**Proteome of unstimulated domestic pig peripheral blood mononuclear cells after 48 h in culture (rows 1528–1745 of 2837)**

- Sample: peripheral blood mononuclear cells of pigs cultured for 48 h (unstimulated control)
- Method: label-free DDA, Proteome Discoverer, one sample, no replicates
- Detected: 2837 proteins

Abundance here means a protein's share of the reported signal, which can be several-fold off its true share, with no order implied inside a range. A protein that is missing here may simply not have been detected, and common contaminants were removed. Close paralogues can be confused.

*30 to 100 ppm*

| gene | accession | protein |
| --- | --- | --- |
| ABCB11 | ENSSSCP00000016879 | ABCB11 HGNC Symbol |
| ABI1 | ENSSSCP00000011798 | ABI1 HGNC Symbol |
| ABLIM1 | ENSSSCP00000011348 | ABLIM1 HGNC Symbol |
| ACAA1 | ENSSSCP00000011995 | ACAA1 m-curated |
| ACP1 | ENSSSCP00000009232 | ACP1 HumanOrth |
| ACSL5 | ENSSSCP00000021791 | ACSL5 HumanOrth |
| AGPS | ENSSSCP00000025135 | AGPS HGNC Symbol |
| AKAP8L | ENSSSCP00000014711 | AKAP8L HGNC Symbol |
| AKT2 | ENSSSCP00000028838 |  |
| ATP5E | ENSSSCP00000008032 |  |
| ATP6V1F | ENSSSCP00000017561 | ATP6V1F HGNC Symbol |
| ATP6V1H | ENSSSCP00000006676 | ATP6V1H HGNC Symbol |
| BAG6 | ENSSSCP00000001500 |  |
| BAP18 | ENSSSCP00000018993 | BAP18 m-curated |
| BCAT2 | ENSSSCP00000003397 |  |
| BLK | ENSSSCP00000020456 | BLK HumanOrth |
| BOP1 | ENSSSCP00000006329 | BOP1 HumanOrth |
| BSG | ENSSSCP00000020663 | BSG HGNC Symbol |
| CBL | ENSSSCP00000016038 | CBL HGNC Symbol |
| CD63 | ENSSSCP00000000377 | CD63 HGNC Symbol |
| CDKN2AIP | ENSSSCP00000016719 |  |
| CETN2 | ENSSSCP00000013564 | CETN2 HGNC Symbol |
| CIAO1 | ENSSSCP00000008681 | CIAO1 HGNC Symbol |
| CIRBP | ENSSSCP00000014276 | CIRBP HGNC Symbol |
| COPS3 | ENSSSCP00000019126 | COPS3 HGNC Symbol |
| CUL4B | ENSSSCP00000013401 | CUL4B HumanOrth |
| CXCL8 | P26894 | Interleukin-8 |
| DAD1 | ENSSSCP00000002240 |  |
| DCUN1D1 | ENSSSCP00000019975 | DCUN1D1 HGNC Symbol |
| DDAH1 | ENSSSCP00000007402 | DDAH1 HGNC Symbol |
| DDX3X | ENSSSCP00000013038 |  |
| DENND1C | ENSSSCP00000014393 | DENND1C HGNC Symbol |
| DERA | ENSSSCP00000000629 | DERA HGNC Symbol |
| DIS3L2 | ENSSSCP00000025465 |  |
| DNAJC13 | ENSSSCP00000012391 | DNAJC13 HGNC Symbol |
| DNASE2 | ENSSSCP00000014601 | DNASE2 HGNC Symbol |
| DNM1L | ENSSSCP00000026598 | DNM1L HumanOrth |
| DOCK5 | ENSSSCP00000010303 | DOCK5 HGNC Symbol |
| DYNLRB1 | ENSSSCP00000007751 | DYNLRB1 HGNC Symbol |
| EDF1 | ENSSSCP00000006242 | EDF1 m-curated |
| EED | ENSSSCP00000015836 | EED HumanOrth |
| EEF1E1 | ENSSSCP00000001101 | EEF1E1 HumanOrth |
| EIF2A | ENSSSCP00000012482 | EIF2A HGNC Symbol |
| ESYT2 | ENSSSCP00000017382 | ESYT2 HGNC Symbol |
| EXOSC5 | ENSSSCP00000003265 | EXOSC5 HGNC Symbol |
| EXOSC9 | ENSSSCP00000009705 | EXOSC9 HGNC Symbol |
| FAM213A | ENSSSCP00000011028 | FAM213A HGNC Symbol |
| FGFR1OP2 | ENSSSCP00000000584 | FGFR1OP2 HGNC Symbol |
| FKBP15 | ENSSSCP00000005873 | FKBP15 HumanOrth |
| FLOT1 | Q767L6 | Flotillin-1 |
| FRG1 | ENSSSCP00000007454 | FRG1 HumanOrth |
| FXR1 | ENSSSCP00000023407 | FXR1 HGNC Symbol |
| GALK2 | ENSSSCP00000005011 | GALK2 HGNC Symbol |
| GALM | ENSSSCP00000009052 |  |
| GAPVD1 | ENSSSCP00000006001 | GAPVD1 HGNC Symbol |
| GRK2 | ENSSSCP00000013735 | GRK2 m-curated |
| GSS | ENSSSCP00000007759 | GSS HGNC Symbol |
| GZMH | ENSSSCP00000002165 |  |
| HAT1 | ENSSSCP00000016904 | HAT1 HGNC Symbol |
| HDDC3 | ENSSSCP00000001990 | HDDC3 HGNC Symbol |
| HSPA14 | ENSSSCP00000011787 | HSPA14 HumanOrth |
| HTATSF1 | ENSSSCP00000021619 | HTATSF1 HGNC Symbol |
| IARS2 | ENSSSCP00000011538 | IARS2 HumanOrth |
| IBA57 | ENSSSCP00000014873 | IBA57 HGNC Symbol |
| IKZF3 | ENSSSCP00000018542 | IKZF3 HGNC Symbol |
| IST1 | ENSSSCP00000002960 | IST1 HumanOrth |
| ITGAX | ENSSSCP00000024311 | ITGAX HGNC Symbol |
| JAK3 | ENSSSCP00000014768 | JAK3 HGNC Symbol |
| JUP | ENSSSCP00000018469 |  |
| KLC1 | ENSSSCP00000002758 | KLC1 HumanOrth |
| LAMTOR1 | ENSSSCP00000015723 | LAMTOR1 HGNC Symbol |
| LRCH4 | ENSSSCP00000008188 | LRCH4 HGNC Symbol |
| LUC7L | ENSSSCP00000008518 | LUC7L HGNC Symbol |
| MAP2K6 | ENSSSCP00000029461 | MAP2K6 m-curated |
| MAP4K1 | ENSSSCP00000003204 | MAP4K1 HGNC Symbol |
| MARCKS | ENSSSCP00000023060 | MARCKS HGNC Symbol |
| MCTS1 | ENSSSCP00000011895 | MCTS1 HumanOrth |
| MGMT | ENSSSCP00000011466 | MGMT HGNC Symbol |
| MS4A1 | ENSSSCP00000022264 | MS4A1 HGNC Symbol |
| MT-ATP8 | Q35914 | ATP synthase F(0) complex subunit 8 |
| MTX2 | ENSSSCP00000027271 |  |
| MX2 | ENSSSCP00000012857 |  |
| MYCBP | ENSSSCP00000003954 | MYCBP HGNC Symbol |
| MYO1D | ENSSSCP00000018783 | MYO1D HGNC Symbol |
| NANS | ENSSSCP00000005766 | NANS HGNC Symbol |
| NCOA5 | ENSSSCP00000007926 | NCOA5 HGNC Symbol |
| NDUFAB1 | ENSSSCP00000011508 | NDUFAB1 HGNC Symbol |
| NDUFB11 | ENSSSCP00000013062 | NDUFB11 HGNC Symbol |
| NDUFB4 | ENSSSCP00000026137 | NDUFB4 HGNC Symbol |
| NDUFS5 | ENSSSCP00000003958 | NDUFS5 HGNC Symbol |
| NEK9 | ENSSSCP00000002581 | NEK9 HGNC Symbol |
| NFYC | ENSSSCP00000004298 | NFYC HGNC Symbol |
| NIFK | ENSSSCP00000016670 | NIFK HGNC Symbol |
| NIPSNAP1 | ENSSSCP00000010660 | NIPSNAP1 HGNC Symbol |
| NMT1 | ENSSSCP00000018371 | NMT1 HGNC Symbol |
| NOMO1 | ENSSSCP00000025087 | NOMO1 HumanOrth |
| NPM3 | ENSSSCP00000011258 | NPM3 HGNC Symbol |
| NRBP1 | ENSSSCP00000020910 | NRBP1 HGNC Symbol |
| NRF1 | ENSSSCP00000024694 | NRF1 HumanOrth |
| NUP160 | ENSSSCP00000014051 | NUP160 HumanOrth |
| NXF1 | ENSSSCP00000025799 | NXF1 HGNC Symbol |
| PACS1 | ENSSSCP00000013775 | PACS1 HGNC Symbol |
| PBDC1 | ENSSSCP00000027232 | PBDC1 HGNC Symbol |
| PDCD10 | ENSSSCP00000012510 | PDCD10 HGNC Symbol |
| PDE12 | ENSSSCP00000012217 | PDE12 HGNC Symbol |
| PFDN1 | ENSSSCP00000019827 | PFDN1 HGNC Symbol |
| PHPT1 | ENSSSCP00000006234 | PHPT1 HGNC Symbol |
| PITHD1 | ENSSSCP00000020686 | PITHD1 HGNC Symbol |
| PLD3 | ENSSSCP00000019235 | PLD3 HGNC Symbol |
| PLEKHO2 | ENSSSCP00000004902 | PLEKHO2 HGNC Symbol |
| PLIN3 | ENSSSCP00000021684 | PLIN3 HGNC Symbol |
| PMPCB | ENSSSCP00000016352 | PMPCB HumanOrth |
| PPA2 | ENSSSCP00000025187 | PPA2 HGNC Symbol |
| PPIL4 | ENSSSCP00000023314 | PPIL4 HGNC Symbol |
| PPM1B | ENSSSCP00000009019 |  |
| PPP1R8 | ENSSSCP00000022751 | PPP1R8 HGNC Symbol |
| PPP1R9B | ENSSSCP00000018637 | PPP1R9B HGNC Symbol |
| PPP3CA | ENSSSCP00000009781 | PPP3CA HGNC Symbol |
| PRPF6 | ENSSSCP00000020060 | PRPF6 HGNC Symbol |
| PURA | ENSSSCP00000021811 | PURA HGNC Symbol |
| PWP1 | ENSSSCP00000000168 | PWP1 HGNC Symbol |
| QKI | ENSSSCP00000004354 | QKI HGNC Symbol |
| RAB5B | ENSSSCP00000022991 | RAB5B HGNC Symbol |
| RAB8A | ENSSSCP00000014721 | RAB8A HGNC Symbol |
| RABGGTA | A5A779 | Geranylgeranyl transferase type-2 subunit alpha |
| RAD50 | ENSSSCP00000015191 | RAD50 HGNC Symbol |
| RANBP3 | ENSSSCP00000014380 | RANBP3 HGNC Symbol |
| RANGAP1 | ENSSSCP00000027292 | RANGAP1 HGNC Symbol |
| RASSF2 | ENSSSCP00000023683 | RASSF2 HGNC Symbol |
| RBBP5 | ENSSSCP00000016213 | RBBP5 HGNC Symbol |
| RBM27 | ENSSSCP00000015331 | RBM27 HumanOrth |
| RBM42 | ENSSSCP00000003129 | RBM42 HGNC Symbol |
| RFC4 | ENSSSCP00000012575 | RFC4 HGNC Symbol |
| RFX5 | ENSSSCP00000007064 | RFX5 HGNC Symbol |
| RGS10 | ENSSSCP00000011383 | RGS10 HGNC Symbol |
| RRAGC | ENSSSCP00000003953 | RRAGC HGNC Symbol |
| RRP9 | ENSSSCP00000026458 | RRP9 HGNC Symbol |
| SAR1A | ENSSSCP00000010938 |  |
| SAR1B | ENSSSCP00000015216 |  |
| SATB1 | ENSSSCP00000011952 | SATB1 HGNC Symbol |
| SCAMP2 | ENSSSCP00000002068 | SCAMP2 HGNC Symbol |
| SCFD1 | ENSSSCP00000002154 | SCFD1 HGNC Symbol |
| SCLY | ENSSSCP00000017306 | SCLY HGNC Symbol |
| SDCBP | ENSSSCP00000006648 | SDCBP HGNC Symbol |
| SEC23A | ENSSSCP00000002115 | SEC23A HumanOrth |
| SEC23IP | ENSSSCP00000011389 | SEC23IP HumanOrth |
| SEH1L | ENSSSCP00000026572 | SEH1L HGNC Symbol |
| SFXN1 | A5A761 | Sideroflexin-1 |
| SGPL1 | ENSSSCP00000010954 | SGPL1 HGNC Symbol |
| SH3GL1 | ENSSSCP00000014357 | SH3GL1 HGNC Symbol |
| SH3GLB2 | ENSSSCP00000027712 | SH3GLB2 HGNC Symbol |
| SLA2 | ENSSSCP00000007709 | SLA2 HumanOrth |
| SLC25A22 | ENSSSCP00000013654 | SLC25A22 HGNC Symbol |
| SMARCD2 | ENSSSCP00000018316 | SMARCD2 HGNC Symbol |
| SMNDC1 | ENSSSCP00000026180 | SMNDC1 HGNC Symbol |
| SNX32 | ENSSSCP00000013797 | SNX32 HGNC Symbol |
| SPCS1 | ENSSSCP00000012199 |  |
| SPCS3 | ENSSSCP00000016709 | SPCS3 HGNC Symbol |
| SPTA1 | ENSSSCP00000006854 | SPTA1 HumanOrth |
| SRM | ENSSSCP00000025944 | SRM HGNC Symbol |
| SSBP1 | ENSSSCP00000017470 | SSBP1 HGNC Symbol |
| STK24 | ENSSSCP00000010157 | STK24 HGNC Symbol |
| STX7 | ENSSSCP00000004523 | STX7 HGNC Symbol |
| STXBP3 | ENSSSCP00000007298 | STXBP3 HGNC Symbol |
| SYPL1 | ENSSSCP00000016365 | SYPL1 HumanOrth |
| TCF7L2 | ENSSSCP00000011333 | TCF7L2 HGNC Symbol |
| TFAM | ENSSSCP00000019961 |  |
| THOC6 | ENSSSCP00000020539 | THOC6 HGNC Symbol |
| TM9SF3 | ENSSSCP00000011197 | TM9SF3 HGNC Symbol |
| TMED5 | ENSSSCP00000007351 | TMED5 HGNC Symbol |
| TNPO3 | ENSSSCP00000017556 | TNPO3 HGNC Symbol |
| TOR1AIP1 | ENSSSCP00000016465 | TOR1AIP1 HGNC Symbol |
| TP53RK | ENSSSCP00000007940 | TP53RK HGNC Symbol |
| TRNT1 | ENSSSCP00000012289 | TRNT1 HGNC Symbol |
| UBE2J1 | ENSSSCP00000004662 | UBE2J1 HGNC Symbol |
| UBE2K | ENSSSCP00000024357 | UBE2K HGNC Symbol |
| UTP20 | ENSSSCP00000000929 | UTP20 HGNC Symbol |
| WDR18 | ENSSSCP00000014272 | WDR18 HGNC Symbol |
| WDR37 | ENSSSCP00000027449 | WDR37 HumanOrth |
| YBX3 | ENSSSCP00000026338 | YBX3 HGNC Symbol |

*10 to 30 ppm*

| gene | accession | protein |
| --- | --- | --- |
| ATP5J | ENSSSCP00000023528 |  |
| BRD4 | ENSSSCP00000019596 | BRD4 HGNC Symbol |
| CAB39 | ENSSSCP00000017231 | CAB39 HumanOrth |
| CASP8 | ENSSSCP00000017064 | CASP8 HumanOrth |
| CNOT2 | ENSSSCP00000000533 | CNOT2 HGNC Symbol |
| CPSF1 | ENSSSCP00000006315 | CPSF1 HGNC Symbol |
| DIS3 | ENSSSCP00000010100 | DIS3 HGNC Symbol |
| DNAJC9 | ENSSSCP00000010977 | DNAJC9 HumanOrth |
| DNMT1 | ENSSSCP00000014522 | DNMT1 HGNC Symbol |
| FLOT2 | ENSSSCP00000022920 | FLOT2 HGNC Symbol |
| GABARAPL2 | ENSSSCP00000002922 | GABARAPL2 HGNC Symbol |
| ILK | ENSSSCP00000020640 | ILK HGNC Symbol |
| MICAL1 | ENSSSCP00000004760 | MICAL1 HGNC Symbol |
| MOB1B | ENSSSCP00000009541 | MOB1B HGNC Symbol |
| NOLC1 | ENSSSCP00000011267 | NOLC1 HGNC Symbol |
| NPC1 | ENSSSCP00000004014 | NPC1 HGNC Symbol |
| NUP43 | ENSSSCP00000004438 | NUP43 HGNC Symbol |
| NUP50 | ENSSSCP00000000020 | NUP50 HumanOrth |
| PGRMC2 | ENSSSCP00000009681 |  |
| PITPNA | ENSSSCP00000026818 | PITPNA HumanOrth |
| PPP4R3A | ENSSSCP00000002642 | PPP4R3A m-curated |
| PSMF1 | ENSSSCP00000023228 | PSMF1 HumanOrth |
| RAB35 | ENSSSCP00000010564 | RAB35 HGNC Symbol |
| RECQL | ENSSSCP00000000610 | RECQL HGNC Symbol |
| RUNX3 | ENSSSCP00000020286 | RUNX3 HGNC Symbol |
| SAMM50 | ENSSSCP00000025083 | SAMM50 HGNC Symbol |
| SAMSN1 | ENSSSCP00000012793 | SAMSN1 HGNC Symbol |
| SARM1 | ENSSSCP00000019407 |  |
| STAT6 | ENSSSCP00000000437 |  |
| STK10 | ENSSSCP00000021354 | STK10 HumanOrth |
| STK17B | ENSSSCP00000017021 | STK17B HGNC Symbol |
| TBCC | ENSSSCP00000001780 |  |
| TPD52 | ENSSSCP00000006567 | TPD52 HGNC Symbol |
| UBXN1 | ENSSSCP00000027734 | UBXN1 HGNC Symbol |
| UQCRQ | ENSSSCP00000015200 | UQCRQ HGNC Symbol |
| VAMP8 | ENSSSCP00000023622 | VAMP8 HGNC Symbol |
| WRAP53 | ENSSSCP00000019015 | WRAP53 HGNC Symbol |
| WTAP | ENSSSCP00000004376 | WTAP HGNC Symbol |